**PF1974 (thermosome, single subunit), Pyrococcus furiosus [AAL82098.1]**

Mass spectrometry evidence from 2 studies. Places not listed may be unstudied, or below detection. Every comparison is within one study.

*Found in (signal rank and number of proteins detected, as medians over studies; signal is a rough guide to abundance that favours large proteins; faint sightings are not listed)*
cultured cells [rank 4 of 780 (2 studies, 3 to 6)]

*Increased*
severe heat shock (1 h) vs control — Pyrococcus furiosus DSM 3638 cells — 1.5x (n=2)
severe heat shock (2 h) vs control — Pyrococcus furiosus DSM 3638 cells — 1.7x (n=2)
severe heat shock (3 h) vs control — Pyrococcus furiosus DSM 3638 cells — 2x (n=2)